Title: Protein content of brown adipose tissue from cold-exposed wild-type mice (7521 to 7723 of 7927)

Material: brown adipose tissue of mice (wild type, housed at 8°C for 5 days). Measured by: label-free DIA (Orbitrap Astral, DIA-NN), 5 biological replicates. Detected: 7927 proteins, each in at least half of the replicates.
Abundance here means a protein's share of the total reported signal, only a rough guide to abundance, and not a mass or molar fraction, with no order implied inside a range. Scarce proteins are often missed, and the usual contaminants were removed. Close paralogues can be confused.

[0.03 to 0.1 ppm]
Protein ABHD13 (Abhd13); Acyl-coenzyme A thioesterase 6 (Acot6); ADAMTS-like protein 1 (Adamtsl1); LIM domain-containing protein ajuba (Ajuba); Activating molecule in BECN1-regulated autophagy protein 1 (Ambra1); Amyloid-beta A4 precursor protein-binding family A member 1 (Apba1); AT-rich interactive domain-containing protein 4A (Arid4a); Arylsulfatase K (Arsk); Splicing regulator ARVCF (Arvcf); Polyamine-transporting ATPase 13A3 (Atp13a3); BRD4-interacting chromatin-remodeling complex-associated protein (Bicra); Bromodomain-containing protein 1 (Brd1); Bromodomain-containing protein 7 (Brd7); Bromodomain-containing protein 9 (Brd9); Splicing factor Cactin (Cactin).
CCN family member 1 (Ccn1); Cyclin-dependent kinase 12 (Cdk12); Cyclin-dependent kinase inhibitor 1C (Cdkn1c); Choline kinase alpha (Chka); Cytochrome c oxidase assembly factor 8 (Coa8); Cysteine-rich motor neuron 1 protein (Crim1); 24-hydroxycholesterol 7-alpha-hydroxylase (Cyp39a1); DDB1- and CUL4-associated factor 10 (Dcaf10); Protocadherin-16 (Dchs1); Probable ATP-dependent RNA helicase DDX59 (Ddx59); DENN domain-containing protein 2B (Dennd2b); ETS domain-containing protein Elk-3 (Elk3); Endomucin (Emcn); ETS domain-containing transcription factor ERF (Erf); Fanconi anemia core complex-associated protein 100 (Faap100).
Protein FAM171A2 (Fam171a2); Membrane protein FAM174A (Fam174a); Protein FAM234B (Fam234b); Protein FAM53B (Fam53b); Protocadherin Fat 4 (Fat4); Friend virus susceptibility protein 1 (Fv1); Glyceraldehyde-3-phosphate dehydrogenase, testis-specific (Gapdhs); N-acetyllactosaminide alpha-1,3-galactosyltransferase (Ggta1); G-protein coupled receptor family C group 5 member C (Gprc5c); HAUS augmin-like complex subunit 4 (Haus4); Probable helicase with zinc finger domain (Helz); SWI/SNF-related matrix-associated actin-dependent regulator of chromatin subfamily E member 1-related (Hmg20b); Interleukin-1 receptor type 1 (Il1r1); Cytokine receptor common subunit gamma (Il2rg); IQ calmodulin-binding motif-containing protein 1 (Iqcb1).
Jupiter microtubule associated homolog 1 (Jpt1); Uncharacterized protein KIAA0513 (Kiaa0513); Kinesin-like protein KIF26A (Kif26a); Krueppel-like factor 13 (Klf13); Kelch-like protein 24 (Klhl24); Kelch-like protein 26 (Klhl26); Ligand of Numb protein X 2 (Lnx2); Lymphocyte antigen 96 (Ly96); Mitogen-activated protein kinase kinase kinase kinase 1 (Map4k1); Protein max (Max); Methyl-CpG-binding domain protein 1 (Mbd1); Mediator of RNA polymerase II transcription subunit 25 (Med25); Multiple epidermal growth factor-like domains protein 9 (Megf9); E3 ubiquitin-protein ligase MIB2 (Mib2); Myocardial zonula adherens protein (Myzap).
Mitotic-spindle organizing protein 2 (Mzt2); Nuclear prelamin A recognition factor (Narf); Nucleolar protein 10 (Nol10); Dehydrodolichyl diphosphate synthase complex subunit Nus1 (Nus1); Ig heavy chain V region UPC10 (P01811); Lysine-specific demethylase PHF2 (Phf2); Phospholipid phosphatase 2 (Plpp2); Prickle planar cell polarity protein 3 (Prickle3); Uncharacterized protein C19orf47 homolog (Q8R3Y5); Rab11 family-interacting protein 1 (Rab11fip1); Retinoblastoma-associated protein (Rb1); Transcription factor RelB (Relb); Arginine-glutamic acid dipeptide repeats protein (Rere); Ras and Rab interactor 1 (Rin1); E3 ubiquitin-protein ligase RNF13 (Rnf13).
Ribonucleoside-diphosphate reductase subunit M2 (Rrm2); Reticulon-4 receptor-like 2 (Rtn4rl2); AP-4 complex accessory subunit RUSC1 (Rusc1); Protein strawberry notch homolog 2 (Sbno2); SAGA-associated factor 29 (Sgf29); Protein Shroom2 (Shroom2); Sulfate transporter (Slc26a2); UDP-galactose translocator (Slc35a2); Neutral amino acid transporter 9 (Slc38a9); Proton-coupled folate transporter (Slc46a1); Pre-mRNA-splicing factor SLU7 (Slu7); Serum response factor-binding protein 1 (Srfbp1); Protein phosphatase Slingshot homolog 2 (Ssh2); Alpha-N-acetyl-neuraminyl-2,3-beta-galactosyl-1,3-N-acetyl-galactosaminide alpha-2,6-sialyltransferase (St6galnac4); TGF-beta-activated kinase 1 and MAP3K7-binding protein 2 (Tab2).
TRAF family member-associated NF-kappa-B activator (Tank); tRNA (guanosine(18)-2'-O)-methyltransferase TARBP1 (Tarbp1); TBC1 domain family member 12 (Tbc1d12); TATA box-binding protein-like 1 (Tbpl1); Transmembrane and coiled-coil domain-containing protein 3 (Tmco3); Transmembrane and ubiquitin-like domain-containing protein 2 (Tmub2); Trophoblast glycoprotein-like (Tpbgl); E3 ubiquitin-protein ligase TRIM34A (Trim34a); Probable tRNA (uracil-O(2)-)-methyltransferase (Trmt44); Testis-specific Y-encoded-like protein 1 (Tspyl1); Serine/threonine-protein kinase ULK3 (Ulk3); Ubiquitin carboxyl-terminal hydrolase 43 (Usp43); USP6 N-terminal-like protein (Usp6nl); WW domain-containing adapter protein with coiled-coil (Wac); WD repeat and HMG-box DNA-binding protein 1 (Wdhd1).
WD repeat-containing protein 53 (Wdr53); WD repeat-containing protein 62 (Wdr62); Xaa-Pro aminopeptidase 2 (Xpnpep2); Palmitoyltransferase ZDHHC3 (Zdhhc3).

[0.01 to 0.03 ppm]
Alpha/beta hydrolase domain-containing protein 17C (Abhd17c); AF4/FMR2 family member 4 (Aff4); Rho guanine nucleotide exchange factor 25 (Arhgef25); AT-rich interactive domain-containing protein 5B (Arid5b); Cyclic AMP-dependent transcription factor ATF-6 alpha (Atf6); Cysteine protease ATG4C (Atg4c); Cysteine protease ATG4D (Atg4d); Transcription regulator protein BACH1 (Bach1); BLOC-1-related complex subunit 8 (Borcs8); BTB/POZ domain-containing protein 9 (Btbd9); CD2 antigen cytoplasmic tail-binding protein 2 (Cd2bp2); B-cell differentiation antigen CD72 (Cd72).
Chromodomain Y-like protein (Cdyl); Ceramide kinase (Cerk); Cilia- and flagella-associated protein 298 (Cfap298); Cilia- and flagella-associated protein 410 (Cfap410); Serine/threonine-protein kinase Chk2 (Chek2); Calcium and integrin-binding protein 1 (Cib1); Cyclin-dependent kinase 2-interacting protein (Cinp); Casein kinase I isoform gamma-2 (Csnk1g2); Pre-mRNA-splicing factor CWC25 homolog (Cwc25); DALR anticodon-binding domain-containing protein 3 (Dalrd3); m7GpppN-mRNA hydrolase (Dcp2); ATP-dependent RNA helicase DDX54 (Ddx54).
Dehydrodolichyl diphosphate synthase complex subunit Dhdds (Dhdds); Zinc finger protein DPF3 (Dpf3); Ephrin type-A receptor 4 (Epha4); 3'-5' exoribonuclease 1 (Eri1); Protein FAM193A (Fam193a); F-box only protein 28 (Fbxo28); FHF complex subunit HOOK-interacting protein 1A (Fhip1a); Forkhead box protein K2 (Foxk2); Folylpolyglutamate synthase, mitochondrial (Fpgs); mRNA export factor GLE1 (Gle1); Vasculin-like protein 1 (Gpbp1l1); Protein HIRA (Hira).
Homeobox-containing protein 1 (Hmbox1); Chromatin-remodeling ATPase INO80 (Ino80); INO80 complex subunit C (Ino80c); Integrator complex subunit 12 (Ints12); Integrin alpha-8 (Itga8); Protein Jade-1 (Jade1); Josephin-2 (Josd2); Lysine-specific demethylase 6A (Kdm6a); Kelch-like protein 12 (Klhl12); Lethal(3)malignant brain tumor-like protein 3 (L3mbtl3); Protein LTV1 homolog (Ltv1); Mitogen-activated protein kinase kinase kinase 1 (Map3k1).
Mediator of RNA polymerase II transcription subunit 14 (Med14); Mid1-interacting protein 1 (Mid1ip1); MLX-interacting protein (Mlxip); Multimerin-1 (Mmrn1); LIM zinc-binding domain-containing Nebulette (Nebl); Serine/threonine-protein kinase Nek3 (Nek3); Transcriptional repressor NF-X1 (Nfx1); NHS-like protein 1 (Nhsl1); Nucleolar complex protein 3 homolog (Noc3l); Netrin-4 (Ntn4); P2R1A-PPP2R2A-interacting phosphatase regulator 1 (Pabir1); Protein mono-ADP-ribosyltransferase PARP16 (Parp16).
Period circadian protein homolog 1 (Per1); PHD finger protein 23 (Phf23); E3 ubiquitin-protein ligase Praja-1 (Pja1); DNA polymerase alpha subunit B (Pola2); Protein O-mannose kinase (Pomk); Ribonuclease P protein subunit p20 (Pop7); Serine/threonine-protein phosphatase 4 regulatory subunit 4 (Ppp4r4); Pre-mRNA-processing factor 40 homolog B (Prpf40b); Prostate tumor-overexpressed gene 1 protein homolog (Ptov1); R3H domain-containing protein 2 (R3hdm2); Cell cycle checkpoint control protein RAD9A (Rad9a); RNA-binding protein 34 (Rbm34).
Rhomboid domain-containing protein 3 (Rhbdd3); E3 ubiquitin-protein ligase RNF149 (Rnf149); E3 ubiquitin-protein ligase RNF34 (Rnf34); Ribosome production factor 1 (Rpf1); Arginine/serine-rich protein 1 (Rsrp1); Sterile alpha motif domain-containing protein 1 (Samd1); Semaphorin-6B (Sema6b); Neuronal-specific septin-3 (Septin3); Solute carrier organic anion transporter family member 3A1 (Slco3a1); Sorting nexin-19 (Snx19); Signal-transducing adaptor protein 2 (Stap2); TAF6-like RNA polymerase II p300/CBP-associated factor-associated factor 65 kDa subunit 6L (Taf6l).
Novel acetylcholine receptor chaperone (Tmem35a); tRNA (cytosine(38)-C(5))-methyltransferase (Trdmt1); Transient receptor potential cation channel subfamily V member 4 (Trpv4); Tsukushi (Tsku); Ubiquitin-conjugating enzyme E2 S (Ube2s); E3 ubiquitin-protein ligase UHRF1 (Uhrf1); WW domain-binding protein 4 (Wbp4); Winged helix repair factor 1 (Whr1); Zinc finger protein 106 (Znf106); Zinc finger protein 148 (Znf148).